Title: Protease Do-like 1, chloroplastic (DEGP1) in Arabidopsis thaliana

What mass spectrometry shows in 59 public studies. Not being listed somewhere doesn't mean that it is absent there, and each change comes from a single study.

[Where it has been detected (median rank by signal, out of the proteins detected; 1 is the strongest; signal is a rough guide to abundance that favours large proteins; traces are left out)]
leaf [rank 510 of 2100 (17 studies, middle half 390 to 630)]
seedling [rank 820 of 4300 (17 studies, middle half 690 to 1500)]
seedling (Arabidopsis thaliana with Actinacidiphila cocklensis) [rank 770 of 2400 (1 study)]
seedling (Arabidopsis thaliana with Actinacidiphila bryophytorum) [rank 850 of 2400 (1 study)]
seed [rank 1600 of 7800 (1 study)]
shoot [rank 1300 of 4400 (5 studies, 820 to 1500)]
leaf epidermis [rank 1200 of 3700 (1 study)]
rosette [rank 1200 of 3100 (4 studies, 450 to 1900)]
leaf epidermis (Arabidopsis thaliana with Fusarium graminearum) [rank 1400 of 3600 (1 study)]
whole plant [rank 1600 of 4600 (5 studies, 880 to 2400)]

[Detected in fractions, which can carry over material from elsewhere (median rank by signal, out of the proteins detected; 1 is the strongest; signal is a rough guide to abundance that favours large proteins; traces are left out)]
leaf, ammonium sulfate fraction [rank 92 of 1300 (1 study)]
shoot, thylakoids [rank 180 of 2600 (1 study)]
leaf, chloroplasts [rank 160 of 1400 (1 study)]
leaf nuclei, nuclear extract [rank 220 of 1600 (1 study)]
leaf, thylakoid membranes [rank 190 of 1100 (3 studies, 140 to 210)]
seed, polysomes [rank 470 of 5300 (1 study)]
chloroplasts [rank 430 of 3700 (1 study)]
seed, monosomes [rank 730 of 6300 (1 study)]
leaf, soluble fraction [rank 420 of 2000 (2 studies, 220 to 620)]

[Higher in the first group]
Cvi-0 vs Col-0, imbibed seeds, monosomal fraction, in seeds of Arabidopsis thaliana accession Cvi-0 vs seeds of Arabidopsis thaliana accession Col-0: 3.2× (n=3)
Cvi-0 vs Col-0, imbibed seeds, polysomal fraction, in seeds of Arabidopsis thaliana accession Cvi-0 vs seeds of Arabidopsis thaliana accession Col-0: 5.3× (n=3)
72 h white light vs 0 h (etiolated), in whole seedlings of Arabidopsis thaliana Col-0 grown 3 days in the dark: 3.3× (n=3)
96 h white light vs 0 h (etiolated), in whole seedlings of Arabidopsis thaliana Col-0 grown 3 days in the dark: 3.4× (n=3)
light-grown vs dark-grown, in Arabidopsis thaliana cell suspension cultures: 4.2× (n=4)
nitrogen starvation vs control with nitrogen, in atg7 knockout, in Arabidopsis thaliana plants: 1.7× (n=4)

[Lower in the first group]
simultaneous copper and iron deficiency vs control, in rosette leaves of hydroponically grown Arabidopsis thaliana Col-0 plants: 1.7× (n=4)
deg158 triple mutant vs wild type, normal light, in leaves of 5-week-old Arabidopsis thaliana Col-0 plants: 14× (n=4)
imbibed (48 h) vs after-ripened seeds, monosomal fraction, in seeds of Arabidopsis thaliana accession Col-0: 10× (n=3)
imbibed (48 h) vs freshly harvested seeds, polysomal fraction, in seeds of Arabidopsis thaliana accession Col-0: 7.7× (n=3)
imbibed (48 h) vs after-ripened seeds, monosomal fraction, in seeds of Arabidopsis thaliana accession Cvi-0: 2× (n=3)
gun1-101 clpc1 double mutant (20 days) vs wild type (11 days), in seedlings of Arabidopsis thaliana Col-0: 3.1× (n=3)
bpg2 mutant with heterozygous uS10c deletion vs wild type, in 3-day-old Arabidopsis thaliana seedlings: 3.8× (n=3)
deg1 mutant vs wild type at 0 h, in 15-day-old Arabidopsis thaliana Col-0 seedlings grown on MS agar with 1% sucrose: 52× (n=5)
deg1 mutant vs wild type after 24 h in liquid medium, in 15-day-old Arabidopsis thaliana Col-0 seedlings grown on MS agar with 1% sucrose: 22× (n=5)
proUBQ10::sfGFP-MfnG (OMY-producing) vs wild type, in shoots of 14-day-old Arabidopsis thaliana seedlings grown on MS Gelzan plates: 1.7× (n=3)